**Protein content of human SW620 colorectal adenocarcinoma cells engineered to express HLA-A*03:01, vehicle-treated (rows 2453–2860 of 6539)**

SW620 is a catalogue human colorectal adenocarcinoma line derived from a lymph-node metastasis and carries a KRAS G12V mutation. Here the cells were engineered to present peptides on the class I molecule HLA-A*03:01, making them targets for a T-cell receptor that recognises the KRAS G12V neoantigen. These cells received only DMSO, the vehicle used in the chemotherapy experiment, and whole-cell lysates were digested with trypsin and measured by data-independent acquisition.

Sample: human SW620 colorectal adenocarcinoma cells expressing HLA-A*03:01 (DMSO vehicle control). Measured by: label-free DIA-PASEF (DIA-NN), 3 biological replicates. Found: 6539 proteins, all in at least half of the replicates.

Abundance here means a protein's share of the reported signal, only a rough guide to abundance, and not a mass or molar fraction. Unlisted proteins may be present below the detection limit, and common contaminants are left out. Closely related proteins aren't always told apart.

Protein LSM14 homolog A (LSM14A): 59 ppm; Calcium uniporter protein, mitochondrial (MCU): 59 ppm; Pseudouridylate synthase TRUB1 (TRUB1): 59 ppm; Prenylcysteine oxidase 1 (PCYOX1): 59 ppm; Golgi-associated PDZ and coiled-coil motif-containing protein (GOPC): 59 ppm; Tyrosine-protein phosphatase non-receptor type 23 (PTPN23): 59 ppm; Phosphomevalonate kinase (PMVK): 59 ppm; Importin subunit alpha-3 (KPNA4): 59 ppm; Adenosine 3'-phospho 5'-phosphosulfate transporter 1 (SLC35B2): 59 ppm; NADPH:adrenodoxin oxidoreductase, mitochondrial (FDXR): 59 ppm; SEC23-interacting protein (SEC23IP): 59 ppm; Telomeric repeat-binding factor 2 (TERF2): 59 ppm; Phosphatidylinositol 3-kinase regulatory subunit alpha (PIK3R1): 59 ppm; Golgi SNAP receptor complex member 1 (GOSR1): 59 ppm; Ubiquinone biosynthesis O-methyltransferase, mitochondrial (COQ3): 59 ppm; Lysine-specific demethylase 2A (KDM2A): 59 ppm; Low-density lipoprotein receptor-related protein 8 (LRP8): 59 ppm; Tumor susceptibility gene 101 protein (TSG101): 59 ppm; Testis-expressed protein 10 (TEX10): 59 ppm; Vacuolar protein sorting-associated protein 8 homolog (VPS8): 59 ppm; DNA-binding protein REPIN1 (REPIN1): 58 ppm; Hepatoma-derived growth factor-related protein 2 (HDGFL2): 58 ppm; tRNA N6-adenosine threonylcarbamoyltransferase (OSGEP): 58 ppm; Regulator of nonsense transcripts 3B (UPF3B): 58 ppm; GTP cyclohydrolase 1 feedback regulatory protein (GCHFR): 58 ppm.
Zinc finger CCCH domain-containing protein 14 (ZC3H14): 58 ppm; BUD13 homolog (BUD13): 58 ppm; E3 ubiquitin-protein ligase RNF114 (RNF114): 58 ppm; V-type proton ATPase subunit H (ATP6V1H): 58 ppm; NADH dehydrogenase [ubiquinone] 1 beta subcomplex subunit 6 (NDUFB6): 58 ppm; tRNA (guanine-N(7)-)-methyltransferase non-catalytic subunit WDR4 (WDR4): 58 ppm; NEDD8-activating enzyme E1 catalytic subunit (UBA3): 58 ppm; Protein sel-1 homolog 1 (SEL1L): 58 ppm; Histone-lysine N-methyltransferase NSD2 (NSD2): 58 ppm; Interferon regulatory factor 2-binding protein 1 (IRF2BP1): 58 ppm; Tight junction protein 1 (TJP1): 58 ppm; Etoposide-induced protein 2.4 homolog (EI24): 58 ppm; Ubiquitin-conjugating enzyme E2 T (UBE2T): 58 ppm; ER membrane protein complex subunit 3 (EMC3): 58 ppm; Glia maturation factor beta (GMFB): 58 ppm; Ankyrin repeat domain-containing protein 17 (ANKRD17): 58 ppm; Huntingtin-interacting protein 1-related protein (HIP1R): 58 ppm; Ubiquitin carboxyl-terminal hydrolase 24 (USP24): 58 ppm; Biotin--protein ligase (HLCS): 58 ppm; Erlin-1 (ERLIN1): 58 ppm; Sorcin (SRI): 58 ppm; Large ribosomal subunit protein bL20m (MRPL20): 58 ppm; Alpha-adducin (ADD1): 58 ppm; Stromal cell-derived factor 2-like protein 1 (SDF2L1): 58 ppm; Protein virilizer homolog (VIRMA): 58 ppm.
Transcriptional activator protein Pur-alpha (PURA): 57 ppm; Thioredoxin-like protein 4A (TXNL4A): 57 ppm; Hydroxymethylglutaryl-CoA synthase, cytoplasmic (HMGCS1): 57 ppm; Protein SDA1 homolog (SDAD1): 57 ppm; Guanidino acid hydrolase, mitochondrial (AGMAT): 57 ppm; Cysteine protease ATG4B (ATG4B): 57 ppm; Methylmalonate-semialdehyde/malonate-semialdehyde dehydrogenase [acylating], mitochondrial (ALDH6A1): 57 ppm; Early endosome antigen 1 (EEA1): 57 ppm; SUZ RNA-binding domain-containing (SZRD1): 57 ppm; PRKC apoptosis WT1 regulator protein (PAWR): 57 ppm; Bcl-2-like protein 1 (BCL2L1): 57 ppm; Armadillo repeat-containing protein 1 (ARMC1): 57 ppm; Nucleolar protein 11 (NOL11): 57 ppm; Mitochondrial potassium channel (CCDC51): 57 ppm; DNA-directed RNA polymerases I and III subunit RPAC2 (POLR1D): 57 ppm; U3 small nucleolar ribonucleoprotein protein IMP4 (IMP4): 57 ppm; Dual specificity mitogen-activated protein kinase kinase 3 (MAP2K3): 57 ppm; Tetraspanin-6 (TSPAN6): 57 ppm; Delta(24)-sterol reductase (DHCR24): 57 ppm; RNA N(6)-adenosine-methyltransferase METTL16 (METTL16): 57 ppm; Thioredoxin-related transmembrane protein 2 (TMX2): 57 ppm; Ribosomal protein uL24-like (RPL26L1): 57 ppm; Queuine tRNA-ribosyltransferase catalytic subunit 1 (QTRT1): 57 ppm; Alpha-taxilin (TXLNA): 57 ppm; Folate receptor alpha (FOLR1): 57 ppm.
Lysosomal protective protein (CTSA): 57 ppm; Guanine nucleotide-binding protein subunit alpha-13 (GNA13): 57 ppm; Metastasis-associated protein MTA1 (MTA1): 57 ppm; DNA-binding protein SATB2 (SATB2): 57 ppm; SWI/SNF-related matrix-associated actin-dependent regulator of chromatin subfamily D member 2 (SMARCD2): 57 ppm; Holocytochrome c-type synthase (HCCS): 57 ppm; mRNA-capping enzyme (RNGTT): 56 ppm; ATP-dependent RNA helicase DDX24 (DDX24): 56 ppm; Aminoacylase-1 (ACY1): 56 ppm; 2-iminobutanoate/2-iminopropanoate deaminase (RIDA): 56 ppm; Deoxynucleotidyltransferase terminal-interacting protein 2 (DNTTIP2): 56 ppm; Small ribosomal subunit protein uS9m (MRPS9): 56 ppm; GTPase-activating protein and VPS9 domain-containing protein 1 (GAPVD1): 56 ppm; Muscleblind-like protein 1 (MBNL1): 56 ppm; UDP-N-acetylhexosamine pyrophosphorylase (UAP1): 56 ppm; Chromatin modification-related protein MEAF6 (MEAF6): 56 ppm; Transcription elongation factor SPT6 (SUPT6H): 56 ppm; Nucleoporin Nup37 (NUP37): 56 ppm; Serine/threonine-protein phosphatase 4 regulatory subunit 2 (PPP4R2): 56 ppm; Flavin reductase (NADPH) (BLVRB): 56 ppm; CD109 antigen (CD109): 56 ppm; Signal peptidase complex subunit 1 (SPCS1): 56 ppm; Vacuolar protein sorting-associated protein 45 (VPS45): 56 ppm; E3 ubiquitin-protein ligase RNF128 (RNF128): 56 ppm; Lariat debranching enzyme (DBR1): 56 ppm.
Serine/threonine-protein kinase MARK2 (MARK2): 56 ppm; Ras-related protein Rap-2c (RAP2C): 56 ppm; Notchless protein homolog 1 (NLE1): 56 ppm; Acyl-protein thioesterase 2 (LYPLA2): 56 ppm; cAMP-dependent protein kinase type I-beta regulatory subunit (PRKAR1B): 55 ppm; RNA helicase aquarius (AQR): 55 ppm; Bifunctional 3'-phosphoadenosine 5'-phosphosulfate synthase 1 (PAPSS1): 55 ppm; Serum paraoxonase/arylesterase 2 (PON2): 55 ppm; Huntingtin-interacting protein 1 (HIP1): 55 ppm; Serine/threonine-protein phosphatase 2A 56 kDa regulatory subunit gamma isoform (PPP2R5C): 55 ppm; Oxaloacetate tautomerase FAHD1, mitochondrial (FAHD1): 55 ppm; Synaptosomal-associated protein 23 (SNAP23): 55 ppm; Oxidation resistance protein 1 (OXR1): 55 ppm; Prostaglandin F2 receptor negative regulator (PTGFRN): 55 ppm; Mitochondrial import inner membrane translocase subunit TIM16 (PAM16): 55 ppm; RWD domain-containing protein 1 (RWDD1): 55 ppm; Transcriptional repressor p66-alpha (GATAD2A): 55 ppm; Leydig cell tumor 10 kDa protein homolog (C19orf53): 55 ppm; Spermatid perinuclear RNA-binding protein (STRBP): 55 ppm; Replication termination factor 2 (RTF2): 55 ppm; Mitochondrial disaggregase (CLPB): 55 ppm; Cytoplasmic aconitate hydratase (ACO1): 55 ppm; RCC1-like G exchanging factor-like protein (RCC1L): 55 ppm; EEF1A lysine methyltransferase 2 (EEF1AKMT2): 55 ppm; Cystatin-F (CST7): 55 ppm.
Vacuolar-sorting protein SNF8 (SNF8): 55 ppm; Protein ITPRID2 (ITPRID2): 55 ppm; SAFB-like transcription modulator (SLTM): 55 ppm; Pseudouridylate synthase 7 homolog (PUS7): 55 ppm; DNA-directed RNA polymerase II subunit RPB7 (POLR2G): 55 ppm; Deoxynucleoside triphosphate triphosphohydrolase SAMHD1 (SAMHD1): 55 ppm; Lymphokine-activated killer T-cell-originated protein kinase (PBK): 55 ppm; Zinc finger protein 706 (ZNF706): 54 ppm; 4-hydroxyphenylpyruvate dioxygenase-like protein (HPDL): 54 ppm; RNA polymerase II-associated factor 1 homolog (PAF1): 54 ppm; Phosphoglucomutase-1 (PGM1): 54 ppm; BOS complex subunit NOMO1 (NOMO1): 54 ppm; Translocation protein SEC62 (SEC62): 54 ppm; GRB10-interacting GYF protein 2 (GIGYF2): 54 ppm; Syntaxin-binding protein 2 (STXBP2): 54 ppm; Splicing regulatory glutamine/lysine-rich protein 1 (SREK1): 54 ppm; Mitogen-activated protein kinase kinase kinase 4 (MAP3K4): 54 ppm; Translation initiation factor eIF2B subunit beta (EIF2B2): 54 ppm; Transcription elongation factor A protein-like 4 (TCEAL4): 54 ppm; Alpha-methylacyl-CoA racemase (AMACR): 54 ppm; UV radiation resistance-associated gene protein (UVRAG): 54 ppm; SWI/SNF-related matrix-associated actin-dependent regulator of chromatin subfamily D member 1 (SMARCD1): 54 ppm; La-related protein 4 (LARP4): 54 ppm; F-box only protein 22 (FBXO22): 54 ppm; Endonuclease/exonuclease/phosphatase family domain-containing protein 1 (EEPD1): 54 ppm.
Shootin-1 (SHTN1): 54 ppm; Armadillo repeat-containing X-linked protein 3 (ARMCX3): 54 ppm; Cyclin-dependent kinase 5 (CDK5): 54 ppm; Complex III assembly factor LYRM7 (LYRM7): 54 ppm; V-type proton ATPase subunit S1 (ATP6AP1): 54 ppm; Nucleolar protein 6 (NOL6): 53 ppm; E3 ubiquitin-protein ligase TRIM33 (TRIM33): 53 ppm; CDK5 regulatory subunit-associated protein 3 (CDK5RAP3): 53 ppm; Arginase-2, mitochondrial (ARG2): 53 ppm; Mitochondrial inner membrane protein OXA1L (OXA1L): 53 ppm; DnaJ homolog subfamily B member 6 (DNAJB6): 53 ppm; Cleavage and polyadenylation specificity factor subunit 2 (CPSF2): 53 ppm; Endoplasmic reticulum membrane protein complex subunit 7 (EMC7): 53 ppm; Zinc finger protein ubi-d4 (DPF2): 53 ppm; Ras-related protein Rab-5B (RAB5B): 53 ppm; Galactokinase (GALK1): 53 ppm; Active regulator of SIRT1 (RPS19BP1): 53 ppm; DDB1- and CUL4-associated factor 13 (DCAF13): 53 ppm; Large ribosomal subunit protein mL41 (MRPL41): 53 ppm; Runt-related transcription factor 1 (RUNX1): 53 ppm; G patch domain-containing protein 8 (GPATCH8): 53 ppm; COP9 signalosome complex subunit 7a (COPS7A): 53 ppm; Tubulin-specific chaperone D (TBCD): 53 ppm; WD repeat-containing protein 70 (WDR70): 53 ppm; Activating signal cointegrator 1 complex subunit 3 (ASCC3): 53 ppm.
Ras-related protein Rab-4A (RAB4A): 53 ppm; Peroxisomal membrane protein PMP34 (SLC25A17): 53 ppm; Protein phosphatase 1B (PPM1B): 53 ppm; Guanine nucleotide-exchange factor SEC12 (PREB): 53 ppm; Disks large homolog 1 (DLG1): 53 ppm; Katanin p80 WD40 repeat-containing subunit B1 (KATNB1): 53 ppm; Kinesin-like protein KIF11 (KIF11): 53 ppm; Transcription initiation factor IIB (GTF2B): 53 ppm; Ubiquitin-like modifier-activating enzyme 5 (UBA5): 53 ppm; Dolichyl-phosphate beta-glucosyltransferase (ALG5): 52 ppm; Procollagen galactosyltransferase 2 (COLGALT2): 52 ppm; Protein arginine N-methyltransferase 7 (PRMT7): 52 ppm; Proto-oncogene tyrosine-protein kinase Src (SRC): 52 ppm; Protein O-GlcNAcase (OGA): 52 ppm; Eukaryotic peptide chain release factor GTP-binding subunit ERF3B (GSPT2): 52 ppm; LIM domain and actin-binding protein 1 (LIMA1): 52 ppm; Dihydrofolate reductase (DHFR): 52 ppm; Intraflagellar transport protein 22 homolog (IFT22): 52 ppm; General transcription factor 3C polypeptide 5 (GTF3C5): 52 ppm; Calcium homeostasis endoplasmic reticulum protein (CHERP): 52 ppm; Peptide deformylase, mitochondrial (PDF): 52 ppm; Endoplasmic reticulum transmembrane helix translocase (ATP13A1): 52 ppm; Cell surface hyaluronidase CEMIP2 (CEMIP2): 52 ppm; Pumilio homolog 1 (PUM1): 52 ppm; DNA primase large subunit (PRIM2): 52 ppm.
Mitochondrial antiviral-signaling protein (MAVS): 52 ppm; All-trans-retinol 13,14-reductase (RETSAT): 52 ppm; Ribosomal oxygenase 2 (RIOX2): 52 ppm; Periphilin-1 (PPHLN1): 52 ppm; Vesicle-associated membrane protein 7 (VAMP7): 52 ppm; Nuclear receptor corepressor 1 (NCOR1): 52 ppm; Nondiscriminating glutamyl-tRNA synthetase EARS2, mitochondrial (EARS2): 52 ppm; Alpha- and gamma-adaptin-binding protein p34 (AAGAB): 52 ppm; Epidermal growth factor receptor kinase substrate 8 (EPS8): 52 ppm; Pyruvate carboxylase, mitochondrial (PC): 52 ppm; Mitochondrial peptide methionine sulfoxide reductase (MSRA): 52 ppm; Serine/threonine-protein phosphatase 4 regulatory subunit 3A (PPP4R3A): 52 ppm; Mitochondrial import inner membrane translocase subunit Tim13 (TIMM13): 52 ppm; Serine/threonine-protein kinase tousled-like 2 (TLK2): 52 ppm; Mannose-6-phosphate isomerase (MPI): 52 ppm; V-type proton ATPase subunit d 1 (ATP6V0D1): 52 ppm; Mixed lineage kinase domain-like protein (MLKL): 52 ppm; Plexin-B2 (PLXNB2): 52 ppm; Inosine-5'-monophosphate dehydrogenase 1 (IMPDH1): 52 ppm; Protein CMSS1 (CMSS1): 52 ppm; Ribonucleases P/MRP protein subunit POP1 (POP1): 52 ppm; PDZ and LIM domain protein 7 (PDLIM7): 52 ppm; Mitochondrial import inner membrane translocase subunit TIM14 (DNAJC19): 52 ppm; V-type proton ATPase subunit F (ATP6V1F): 52 ppm; Kinetochore-associated protein 1 (KNTC1): 51 ppm.
Rho guanine nucleotide exchange factor 1 (ARHGEF1): 51 ppm; Probable tRNA(His) guanylyltransferase (THG1L): 51 ppm; THO complex subunit 5 (THOC5): 51 ppm; Large ribosomal subunit protein uL13m (MRPL13): 51 ppm; Putative divalent cation/proton antiporter TMEM165 (TMEM165): 51 ppm; DNA-directed RNA polymerase II subunit RPB3 (POLR2C): 51 ppm; 5'-AMP-activated protein kinase subunit gamma-1 (PRKAG1): 51 ppm; Vesicle transport protein USE1 (USE1): 51 ppm; Membrane-bound acylglycerophosphatidylinositol O-acyltransferase MBOAT7 (MBOAT7): 51 ppm; NudC domain-containing protein 3 (NUDCD3): 51 ppm; Leucine carboxyl methyltransferase 1 (LCMT1): 51 ppm; Retinoic acid-induced protein 3 (GPRC5A): 51 ppm; Protein HEXIM1 (HEXIM1): 51 ppm; Phosphatidylserine synthase 1 (PTDSS1): 51 ppm; Tyrosine-protein phosphatase non-receptor type 2 (PTPN2): 51 ppm; Inositol 1,4,5-trisphosphate-gated calcium channel ITPR3 (ITPR3): 51 ppm; Deubiquitinase OTUD6B (OTUD6B): 51 ppm; V-type proton ATPase subunit D (ATP6V1D): 51 ppm; Ubiquitin-associated domain-containing protein 2 (UBAC2): 51 ppm; Ubiquitin-associated protein 2 (UBAP2): 51 ppm; Cyclin-dependent kinase 2 (CDK2): 51 ppm; Cyclin-dependent kinase 11B (CDK11B): 51 ppm; Zinc finger CCCH domain-containing protein 18 (ZC3H18): 51 ppm; Mitochondrial genome maintenance exonuclease 1 (MGME1): 51 ppm; LanC-like protein 2 (LANCL2): 51 ppm.
Suppressor of tumorigenicity 7 protein (ST7): 51 ppm; Ubiquitin-conjugating enzyme E2 S (UBE2S): 51 ppm; V-type proton ATPase 116 kDa subunit a 1 (ATP6V0A1): 51 ppm; DNA-directed RNA polymerases I, II, and III subunit RPABC5 (POLR2L): 51 ppm; Small ribosomal subunit protein mS33 (MRPS33): 51 ppm; Probable ATP-dependent RNA helicase DDX41 (DDX41): 51 ppm; Protein kinase C iota type (PRKCI): 51 ppm; Caveolae-associated protein 1 (CAVIN1): 51 ppm; Diablo IAP-binding mitochondrial protein (DIABLO): 51 ppm; Corrinoid adenosyltransferase MMAB (MMAB): 51 ppm; TraB domain-containing protein (TRABD): 51 ppm; Cadherin-1 (CDH1): 50 ppm; A-kinase anchor protein 12 (AKAP12): 50 ppm; HCLS1-associated protein X-1 (HAX1): 50 ppm; Pre-mRNA-splicing factor ISY1 homolog (ISY1): 50 ppm; Cyclin-K (CCNK): 50 ppm; Myeloid leukemia factor 2 (MLF2): 50 ppm; Argininosuccinate lyase (ASL): 50 ppm; Tubulin-specific chaperone E (TBCE): 50 ppm; Tether containing UBX domain for GLUT4 (ASPSCR1): 50 ppm; WD repeat-containing protein 46 (WDR46): 50 ppm; NADH dehydrogenase [ubiquinone] 1 alpha subcomplex subunit 6 (NDUFA6): 50 ppm; Mediator of RNA polymerase II transcription subunit 1 (MED1): 50 ppm; SR-related and CTD-associated factor 4 (SCAF4): 50 ppm; Lipid droplet-regulating VLDL assembly factor AUP1 (AUP1): 50 ppm.
Vacuolar fusion protein CCZ1 homolog B (CCZ1B/CCZ1): 50 ppm; Coatomer subunit gamma-2 (COPG2): 50 ppm; Ribonuclease H2 subunit B (RNASEH2B): 50 ppm; Negative elongation factor E (NELFE): 50 ppm; Transcription factor SOX-13 (SOX13): 50 ppm; ER membrane protein complex subunit 4 (EMC4): 50 ppm; PDZ domain-containing protein GIPC1 (GIPC1): 50 ppm; Ubiquitin carboxyl-terminal hydrolase 11 (USP11): 50 ppm; Nuclear transcription factor Y subunit gamma (NFYC): 50 ppm; Oxysterol-binding protein-related protein 10 (OSBPL10): 50 ppm; Ubiquilin-1 (UBQLN1): 50 ppm; tRNA (guanine(6)-N(2))-methyltransferase THUMP3 (THUMPD3): 50 ppm; Retinoid-inducible serine carboxypeptidase (SCPEP1): 50 ppm; Septin-6 (SEPTIN6): 50 ppm; STAM-binding protein (STAMBP): 50 ppm; Torsin-1B (TOR1B): 50 ppm; Transportin-2 (TNPO2): 50 ppm; DNA dC->dU-editing enzyme APOBEC-3B (APOBEC3B): 50 ppm; BRO1 domain-containing protein BROX (BROX): 50 ppm; Thioredoxin reductase 2, mitochondrial (TXNRD2): 50 ppm; Chromatin assembly factor 1 subunit B (CHAF1B): 50 ppm; Mortality factor 4-like protein 2 (MORF4L2): 50 ppm; Transmembrane protein 41A (TMEM41A): 50 ppm; Mitochondrial intermediate peptidase (MIPEP): 50 ppm; tRNA (adenine(58)-N(1))-methyltransferase catalytic subunit TRMT61A (TRMT61A): 49 ppm.
Integrin alpha-5 (ITGA5): 49 ppm; Coronin-1A (CORO1A): 49 ppm; Calcineurin B homologous protein 1 (CHP1): 49 ppm; Ubiquitin carboxyl-terminal hydrolase 3 (USP3): 49 ppm; Lipolysis-stimulated lipoprotein receptor (LSR): 49 ppm; Ubiquitin-protein ligase E3A (UBE3A): 49 ppm; Vesicle transport protein SFT2B (SFT2D2): 49 ppm; Glycerol-3-phosphate phosphatase (PGP): 49 ppm; DNA/RNA-binding protein KIN17 (KIN): 49 ppm; AP-2 complex subunit alpha-2 (AP2A2): 49 ppm; V-type proton ATPase subunit C 1 (ATP6V1C1): 49 ppm; Lysine-specific demethylase 5C (KDM5C): 49 ppm; E3 ubiquitin-protein ligase UBR4 (UBR4): 49 ppm; C2 domain-containing protein 5 (C2CD5): 49 ppm; Bifunctional arginine demethylase and lysyl-hydroxylase JMJD6 (JMJD6): 49 ppm; Actin-related protein 10 (ACTR10): 49 ppm; Cell division cycle protein 23 homolog (CDC23): 49 ppm; Large ribosomal subunit protein mL42 (MRPL42): 49 ppm; Proteasome adapter and scaffold protein ECM29 (ECPAS): 49 ppm; Nuclear transcription factor Y subunit beta (NFYB): 49 ppm; 5'-AMP-activated protein kinase catalytic subunit alpha-1 (PRKAA1): 49 ppm; C1GALT1-specific chaperone 1 (C1GALT1C1): 49 ppm; Beta-1-syntrophin (SNTB1): 49 ppm; Proton-coupled zinc antiporter SLC30A1 (SLC30A1): 49 ppm; Serine/threonine-protein kinase PRP4 homolog (PRP4K): 49 ppm.
DNA ligase 3 (LIG3): 49 ppm; sn-1-specific diacylglycerol lipase ABHD11 (ABHD11): 49 ppm; Small COPII coat GTPase SAR1B (SAR1B): 49 ppm; Breast cancer anti-estrogen resistance protein 1 (BCAR1): 49 ppm; C-Maf-inducing protein (CMIP): 49 ppm; tRNA dimethylallyltransferase (TRIT1): 49 ppm; CWF19-like protein 2 (CWF19L2): 49 ppm; Centrosomal protein of 55 kDa (CEP55): 49 ppm; Gamma-soluble NSF attachment protein (NAPG): 49 ppm; Acetyl-CoA carboxylase 1 (ACACA): 49 ppm; Active breakpoint cluster region-related protein (ABR): 48 ppm; Vesicle transport protein GOT1B (GOLT1B): 48 ppm; Peflin (PEF1): 48 ppm; Cytotoxic granule associated RNA binding protein TIA1 (TIA1): 48 ppm; Mammalian ependymin-related protein 1 (EPDR1): 48 ppm; Dipeptidyl peptidase 9 (DPP9): 48 ppm; Opioid growth factor receptor (OGFR): 48 ppm; Methionine aminopeptidase 1 (METAP1): 48 ppm; General transcription factor 3C polypeptide 4 (GTF3C4): 48 ppm; Regulator of microtubule dynamics protein 1 (RMDN1): 48 ppm; Double-stranded RNA-binding protein Staufen homolog 2 (STAU2): 48 ppm; Protein Njmu-R1 (C17orf75): 48 ppm; Na(+)/H(+) exchange regulatory cofactor NHE-RF2 (NHERF2): 48 ppm; Chitobiosyldiphosphodolichol beta-mannosyltransferase (ALG1): 48 ppm; Mitochondrial carrier homolog 1 (MTCH1): 48 ppm.
Constitutive coactivator of peroxisome proliferator-activated receptor gamma (FAM120B): 48 ppm; Long-chain fatty acid transport protein 2 (SLC27A2): 48 ppm; Large ribosomal subunit protein mL40 (MRPL40): 48 ppm; Branched-chain-amino-acid aminotransferase, mitochondrial (BCAT2): 48 ppm; Talin-2 (TLN2): 48 ppm; Mitochondrial import inner membrane translocase subunit Tim17-B (TIMM17B): 48 ppm; Replication factor C subunit 1 (RFC1): 48 ppm; RNA-binding protein 7 (RBM7): 48 ppm; Complement C4-A (C4A/C4B): 48 ppm; 5'-nucleotidase domain-containing protein 2 (NT5DC2): 48 ppm; G2/mitotic-specific cyclin-B1 (CCNB1): 48 ppm; Equilibrative nucleobase transporter 1 (SLC43A3): 48 ppm; 1-acyl-sn-glycerol-3-phosphate acyltransferase beta (AGPAT2): 48 ppm; Alpha-endosulfine (ENSA): 48 ppm; DNA-directed RNA polymerase I subunit RPA2 (POLR1B): 48 ppm; Elongator complex protein 6 (ELP6): 48 ppm; ATP synthase mitochondrial F1 complex assembly factor 1 (ATPAF1): 48 ppm; Splicing factor C9orf78 (C9orf78): 47 ppm; Alpha-globin transcription factor CP2 (TFCP2): 47 ppm; UBX domain-containing protein 4 (UBXN4): 47 ppm; Dolichyl pyrophosphate Glc1Man9GlcNAc2 alpha-1,3-glucosyltransferase (ALG8): 47 ppm; DNA-directed RNA polymerase, mitochondrial (POLRMT): 47 ppm; Reticulophagy regulator 3 (RETREG3): 47 ppm; General transcription factor 3C polypeptide 1 (GTF3C1): 47 ppm; C-Jun-amino-terminal kinase-interacting protein 4 (SPAG9): 47 ppm.
Gephyrin (GPHN): 47 ppm; PH-interacting protein (PHIP): 47 ppm; Transforming acidic coiled-coil-containing protein 1 (TACC1): 47 ppm; Syntaxin-binding protein 1 (STXBP1): 47 ppm; Filamin A-interacting protein 1-like (FILIP1L): 47 ppm; DNA mismatch repair protein Msh3 (MSH3): 47 ppm; Protein odr-4 homolog (ODR4): 47 ppm; Probable aminopeptidase NPEPL1 (NPEPL1): 47 ppm; Ethanolamine kinase 1 (ETNK1): 47 ppm; Nuclear receptor coactivator 5 (NCOA5): 47 ppm; Peroxisomal membrane protein PEX14 (PEX14): 47 ppm; Protein O-glucosyltransferase 3 (POGLUT3): 47 ppm; Ceramide transfer protein (CERT1): 47 ppm; Protein ELYS (AHCTF1): 47 ppm; U3 small nucleolar RNA-associated protein 25 homolog (UTP25): 47 ppm; Transmembrane protein 11, mitochondrial (TMEM11): 47 ppm; YTH domain-containing protein 1 (YTHDC1): 47 ppm; UDP-N-acetylglucosamine--peptide N-acetylglucosaminyltransferase 110 kDa subunit (OGT): 47 ppm; Dynactin subunit 4 (DCTN4): 47 ppm; Annexin A6 (ANXA6): 47 ppm; Acyl-coenzyme A thioesterase 8 (ACOT8): 47 ppm; Peptidyl-tRNA hydrolase 2, mitochondrial (PTRH2): 47 ppm; DNA polymerase delta subunit 3 (POLD3): 47 ppm; Adrenodoxin, mitochondrial (FDX1): 47 ppm; Cingulin (CGN): 47 ppm.
Acetoacetyl-CoA synthetase (AACS): 47 ppm; Mediator of RNA polymerase II transcription subunit 17 (MED17): 47 ppm; DNA-directed RNA polymerase I subunit RPA43 (POLR1F): 47 ppm; Serine/threonine-protein kinase PAK 4 (PAK4): 47 ppm; Mitochondrial ribosome and complex I assembly factor AltMIEF1 (MIEF1): 47 ppm; Inactive hydroxysteroid dehydrogenase-like protein 1 (HSDL1): 47 ppm; PHD finger protein 14 (PHF14): 46 ppm; Unconventional myosin-Id (MYO1D): 46 ppm.